== TMEM109, Voltage-gated monoatomic cation channel TMEM109 in Homo sapiens [Q9BVC6] (entries 1 to 242 of 971) ==

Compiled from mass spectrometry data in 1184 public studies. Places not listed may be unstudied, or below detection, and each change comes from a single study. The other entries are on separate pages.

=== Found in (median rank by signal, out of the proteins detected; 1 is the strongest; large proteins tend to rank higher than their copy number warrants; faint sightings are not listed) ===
- skin tumor	#71 of 6500 (1 study)
- temporal artery	#70 of 4200 (1 study)
- CD8+ CAR-T cells	#95 of 6400 (1 study)
- SK-MEL-147 cells	#160 of 8000 (1 study)
- occipital artery	#110 of 4200 (1 study)
- endothelial colony forming cells	#170 of 8300 (1 study)
- rectal cancer	#120 of 4000 (1 study)
- articular chondrocytes	#180 of 7200 (1 study)
- H441 cells	#230 of 7600 (3 studies, 190 to 3800)
- HEK293A cells	#180 of 4400 (1 study)
- BLM cells	#240 of 7700 (1 study)
- LPS141 cells	#230 of 6600 (1 study)
- QBI-293 cells	#240 of 7000 (1 study)
- olfactory mucosa	#170 of 3300 (1 study)
- adrenal gland	#270 of 6300 (3 studies, 150 to 530)
- patient-derived tumoroids	#280 of 6600 (1 study)
- SK-MEL-2 cells	#300 of 6600 (1 study)
- PEO1 cells	#290 of 6300 (1 study)
- bone marrow stromal stem cells	#230 of 3700 (1 study)
- thyroid gland	#240 of 4000 (3 studies, 130 to 750)
- right atrial appendage	#250 of 3900 (1 study)
- Flp-In T-REx 293 cells	#360 of 8300 (1 study)
- exocrine pancreas	#310 of 5800 (2 studies, 220 to 400)
- liver metastasis	#360 of 7000 (1 study)
- intermediate monocytes	#270 of 4100 (1 study)
- lung adenocarcinoma cells	#320 of 5600 (3 studies, 280 to 790)
- oral squamous cell carcinoma	#290 of 4600 (1 study)
- MEG-01 cells	#370 of 7300 (2 studies, 350 to 400)
- OMM2.5 cells	#260 of 3400 (1 study)
- esophageal epithelium	#220 of 2500 (1 study)
- thoracic aorta	#370 of 6800 (1 study)
- BEAS-2B cells	#320 of 5100 (2 studies, 290 to 360)
- KURAMOCHI cells	#330 of 5100 (1 study)
- kidney tubules	#320 of 5000 (1 study)
- HD-MB03 cells	#310 of 4300 (2 studies, 200 to 420)
- Huh7 cells (Homo sapiens with Dengue virus)	#200 of 1800 (1 study)
- PSN1 cells	#460 of 8900 (1 study)
- MFM223 and MDA-MB-231 cells	#400 of 6900 (1 study)
- neural stem cells	#450 of 8400 (2 studies, 350 to 560)
- KM12C cells	#430 of 6800 (1 study)
- KGN cells	#330 of 4100 (3 studies, 270 to 1800)
- Huh7 cells (Homo sapiens with MERS coronavirus)	#440 of 6900 (1 study)
- OV231 cells	#470 of 7200 (1 study)
- meninges	#310 of 3100 (1 study)
- Huh7 cells	#470 of 6900 (13 studies, middle half 300 to 550)
- umbilical vein endothelial cells	#420 of 5400 (5 studies, 200 to 1200)
- Jurkat cells	#450 of 6300 (14 studies, middle half 260 to 1000)
- intestine	#290 of 2600 (1 study)
- IGROV1 cells	#410 of 5200 (1 study)
- prostate cancer organoids	#480 of 7100 (1 study)
- transplanted colon organoids	#400 of 4700 (1 study)
- iPSC-derived endothelial cells	#480 of 6700 (1 study)
- HEL cells	#430 of 5500 (1 study)
- Huh7 cells (Homo sapiens with Poliovirus)	#250 of 1800 (1 study)
- U-87 MG cells	#510 of 7400 (3 studies, 270 to 1200)
- appendix	#270 of 2000 (1 study)
- lymphoma cell lines	#570 of 9100 (1 study)
- exocrine pancreas parenchyma	#300 of 2500 (1 study)
- carotid atherosclerotic plaque	#410 of 4400 (1 study)
- bone marrow mesenchymal stromal cells	#430 of 4800 (2 studies, 110 to 740)
- vertebra	#470 of 5700 (1 study)
- gastric tumor tissue immune cells	#250 of 1600 (1 study)
- cardiac microtissue	#360 of 3300 (1 study)
- bone marrow	#390 of 3800 (2 studies, 240 to 530)
- 3D bone model	#360 of 3300 (1 study)
- iPSC-derived microglia	#510 of 6500 (3 studies, 480 to 3100)
- LS174T cells	#490 of 6000 (1 study)
- melanoma tumor	#330 of 2700 (1 study)
- HL-60 cells	#480 of 5500 (4 studies, 200 to 3800)
- KM12SM cells	#530 of 6700 (1 study)
- esophagus	#450 of 4600 (4 studies, 240 to 2400)
- prostate tumor orthograft (Homo sapiens with Mus musculus)	#370 of 3000 (1 study)
- dermal fibroblasts	#520 of 5700 (9 studies, middle half 330 to 810)
- MDA-MB-435 cells	#310 of 2000 (1 study)
- colorectal adenoma	#500 of 5200 (2 studies, 490 to 520)
- macrophages	#420 of 3600 (2 studies, 100 to 740)
- kidney organoids	#440 of 3800 (2 studies, 420 to 460)
- T cells	#440 of 3900 (6 studies, 140 to 1200)
- NCI-H2030 cells	#530 of 5600 (2 studies, 360 to 700)
- fibroblasts	#540 of 5700 (4 studies, 280 to 3000)
- NCI-H23 cells	#530 of 5400 (2 studies, 460 to 590)
- trophectoderm-like cells	#670 of 8600 (1 study)
- 1321N1 cells	#750 of 11000 (1 study)
- HEK293 Flp-In cells	#670 of 8400 (1 study)
- MOLM-13 cells	#560 of 5800 (3 studies, 200 to 1300)
- JHOC-5 cells	#610 of 6900 (2 studies, 600 to 620)
- A375R cells	#560 of 5600 (1 study)
- LX-2 cells	#640 of 7300 (2 studies, 630 to 650)
- gastric tumor stroma	#300 of 1500 (1 study)
- monocyte-derived macrophages	#570 of 5700 (7 studies, 390 to 1800)
- femoral artery	#460 of 3600 (1 study)
- IMR-90 cells	#660 of 7500 (1 study)
- chronic lymphocytic leukemia cells	#460 of 3600 (2 studies, 240 to 690)
- liver sinusoidal endothelial cells	#640 of 6800 (1 study)
- proximal colon	#300 of 1600 (1 study)
- OVSAHO cells	#550 of 5000 (1 study)
- skeletal muscle	#430 of 3000 (9 studies, middle half 360 to 480)
- peripheral blood mononuclear cells	#610 of 5900 (5 studies, 120 to 2100)
- aortic smooth muscle cells	#580 of 5300 (1 study)
- breast tumor	#510 of 4100 (7 studies, 320 to 1300)
- Huh7 cells (Homo sapiens with Zika virus)	#340 of 1800 (1 study)
- EA.hy926 cells	#710 of 7900 (2 studies, 600 to 830)
- A2780 cells	#690 of 7300 (3 studies, 610 to 2400)
- prostate	#410 of 2500 (3 studies, 380 to 560)
- AC16 cells	#660 of 6500 (2 studies, 540 to 780)
- ES-2 cells	#580 of 4800 (1 study)
- mobilized peripheral blood CD34+ cells	#760 of 8300 (1 study)
- cultured cancer cells	#770 of 8300 (1 study)
- RD cells	#750 of 7700 (2 studies, 730 to 760)
- bronchoalveolar lavage fluid	#580 of 4600 (1 study)
- MUTZ-3 cells	#550 of 4200 (1 study)
- NCI-H292 cells	#660 of 6000 (1 study)
- colon organoids	#750 of 7500 (1 study)
- spleen	#490 of 3200 (1 study)
- SNU-387 cells	#700 of 6300 (2 studies, 560 to 840)
- HCT-15 cells	#680 of 5900 (2 studies, 530 to 840)
- 2-cell embryo	#700 of 6100 (1 study)
- H1975 cells	#490 of 3000 (1 study)
- SK-HEP-1 cells	#540 of 3600 (1 study)
- blood	#530 of 3400 (1 study)
- iPSC-derived cardioids	#610 of 4600 (1 study)
- brown adipocytes	#500 of 3100 (1 study)
- head and neck squamous cell carcinoma tumor	#880 of 9200 (1 study)
- SW620 cells	#760 of 6800 (3 studies, 330 to 2700)
- hepatic stellate cells	#740 of 6400 (1 study)
- leukemic stem/progenitor cells	#820 of 7800 (1 study)
- NIH:OVCAR-3 cells	#660 of 4900 (1 study)
- iPSC-derived astrocytes	#780 of 6800 (4 studies, 360 to 1600)
- dermal microvascular endothelial cells	#770 of 6700 (2 studies, 290 to 1300)
- LNCaP AI cells	#780 of 6700 (1 study)
- placenta barrier model	#800 of 7000 (1 study)
- RH36 cells	#620 of 4300 (1 study)
- DAOY cells	#740 of 5900 (2 studies, 660 to 820)
- brainstem	#610 of 4000 (1 study)
- NCI-H660 cells	#940 of 9500 (1 study)
- dermal lymphatic endothelial cells	#660 of 4600 (1 study)
- distal colon	#390 of 1600 (1 study)
- SaOS-2 cells	#740 of 5400 (2 studies, 440 to 1000)
- pancreatic stroma	#450 of 2000 (1 study)
- brain microvascular endothelial cells	#710 of 4900 (5 studies, 250 to 900)
- MKN45 cells	#500 of 2400 (1 study)
- SW1463 cells	#940 of 8600 (1 study)
- skull	#670 of 4200 (2 studies, 460 to 870)
- MCF10A cells	#850 of 6800 (6 studies, 270 to 1700)
- Panc-1 cells	#880 of 7200 (4 studies, 800 to 1100)
- synovial membrane	#860 of 7000 (1 study)
- skeletal muscle fibers	#480 of 2200 (5 studies, 320 to 1100)
- ME-1 cells	#800 of 5800 (1 study)
- NT2 cells	#820 of 6100 (2 studies, 670 to 980)
- HUVEC	#840 of 6300 (6 studies, 330 to 2300)
- ABC-1 cells	#620 of 3300 (1 study)
- breast lobules	#320 of 900 (1 study)
- CD4+ T cells	#770 of 5200 (4 studies, 480 to 1400)
- intestinal organoid monolayers (Homo sapiens with microbial community)	#860 of 6300 (1 study)
- CaOV3 cells	#770 of 5000 (1 study)
- colon goblet cells	#890 of 6800 (1 study)
- coronary artery endothelial cells	#760 of 4700 (3 studies, 390 to 1600)
- OVCAR-3 cells	#1000 of 8700 (2 studies, 850 to 1200)
- left ventricle myocardium	#580 of 2700 (2 studies, 290 to 870)
- CHME3 cells	#680 of 3800 (1 study)
- HEK293 cells	#870 of 6100 (43 studies, middle half 570 to 1900)
- NUGC-4 cells	#540 of 2300 (1 study)
- jejunal enteroids	#920 of 6700 (1 study)
- A375 cells	#850 of 5800 (13 studies, middle half 560 to 1100)
- SK-OV-3 cells	#790 of 4800 (3 studies, 580 to 2300)
- chorionic villus	#300 of 680 (1 study)
- gastric cancer cell lines	#990 of 7500 (1 study)
- LNCaP cells	#880 of 6000 (7 studies, 270 to 3600)
- MelJuSo cells	#810 of 5000 (2 studies, 500 to 1100)
- type 2 skeletal muscle fibers	#500 of 1900 (1 study)
- breast	#590 of 2600 (5 studies, 65 to 870)
- cholangiocytes	#1000 of 7500 (1 study)
- cardiac fibroblasts	#730 of 3900 (1 study)
- WM239A cells	#980 of 7200 (1 study)
- 143B cells	#780 of 4500 (1 study)
- Hep3B2.1-7 cells	#940 of 6600 (1 study)
- AMO-1 cells	#850 of 5300 (1 study)
- HFF-1 cells	#800 of 4700 (4 studies, 310 to 1600)
- olfactory bulb	#680 of 3300 (1 study)
- SEM cells	#1100 of 8100 (1 study)
- myotubes	#600 of 2500 (3 studies, 450 to 650)
- glioblastoma cells	#840 of 5000 (6 studies, 380 to 3400)
- Capan-2 cells	#840 of 4900 (1 study)
- prostate cancer cells	#1000 of 7100 (3 studies, 450 to 2100)
- AML blasts	#910 of 5800 (2 studies, 330 to 1500)
- skin organoid epidermis	#1000 of 7100 (1 study)
- HFE145 cells	#600 of 2400 (1 study)
- epidermal keratinocytes	#710 of 3400 (2 studies, 160 to 1300)
- heart	#640 of 2800 (5 studies, 250 to 840)
- lung tumor	#930 of 5700 (4 studies, 700 to 3100)
- VL-17A cells	#960 of 6100 (1 study)
- Calu-3 cells	#1100 of 7400 (2 studies, 780 to 1400)
- Burkitt lymphoma tumor	#870 of 4900 (1 study)
- HCC38 cells	#390 of 960 (1 study)
- occipital cortex	#780 of 3800 (1 study)
- synovial fibroblasts	#980 of 6000 (1 study)
- blastocyst	#960 of 5800 (1 study)
- endometrial organoids	#410 of 1100 (1 study)
- glomeruli	#510 of 1600 (3 studies, 180 to 900)
- lung alveoli	#530 of 1700 (1 study)
- iPSC-derived macrophages	#860 of 4500 (4 studies, 410 to 2700)
- pelvis bone marrow	#960 of 5500 (1 study)
- HT-1080 cells	#920 of 5000 (5 studies, 640 to 1200)
- MV4-11 cells	#1000 of 6300 (6 studies, 170 to 1600)
- thrombus	#620 of 2300 (1 study)
- seminal vesicle	#560 of 1800 (1 study)
- epidermis	#650 of 2400 (2 studies, 120 to 1200)
- left ventricle	#930 of 5000 (5 studies, 480 to 2800)
- SW1990 cells	#1100 of 7000 (1 study)
- ML-2 cells	#1000 of 5800 (1 study)
- myocardium	#700 of 2800 (1 study)
- regulatory T cells	#730 of 3100 (1 study)
- CD3+ T cells	#740 of 3100 (1 study)
- amniotic fluid cells	#690 of 2700 (1 study)
- skin mast cells	#720 of 2900 (1 study)
- KG-1a cells	#1000 of 6000 (1 study)
- small intestine epithelium	#400 of 890 (1 study)
- pancreatic ductal adenocarcinoma cells	#510 of 1400 (1 study)
- cerebellum	#830 of 3700 (4 studies, 580 to 2400)
- CD8+ T cells	#660 of 2400 (4 studies, 450 to 800)
- PC-3 cells	#1100 of 6400 (9 studies, middle half 810 to 1200)
- hepatocyte-like cells	#780 of 3300 (1 study)
- iPSC-derived midbrain dopaminergic neurons	#1100 of 6800 (2 studies, 1100 to 1200)
- A431 cells	#1100 of 6200 (4 studies, 510 to 3100)
- Hs 578T cells	#1000 of 5800 (1 study)
- SU.86.86 cells	#1200 of 7900 (1 study)
- bone marrow plasma cells	#960 of 4900 (2 studies, 260 to 1700)
- skin fibroblasts	#920 of 4500 (6 studies, 410 to 1100)
- HLE-B3 cells	#930 of 4600 (1 study)
- placenta	#620 of 2000 (2 studies, 320 to 910)
- ovarian carcinoma	#920 of 4400 (1 study)
- right ventricle myocardium	#710 of 2600 (1 study)
- Kasumi-1 cells	#1000 of 5200 (2 studies, 490 to 1500)
- colorectal tumor	#990 of 5100 (4 studies, 550 to 1400)
- T24 cells	#1100 of 6400 (2 studies, 780 to 1400)
- HUVEC-CS cells	#1100 of 5900 (1 study)
- DLD-1 cells	#1200 of 7800 (4 studies, 970 to 5300)
- skull bone marrow	#920 of 4300 (1 study)
- melanoma	#1200 of 7300 (3 studies, 130 to 1300)
- terminal ileum	#550 of 1500 (1 study)
- tonsil	#840 of 3600 (2 studies, 200 to 1500)
- colon	#920 of 4300 (8 studies, middle half 650 to 1600)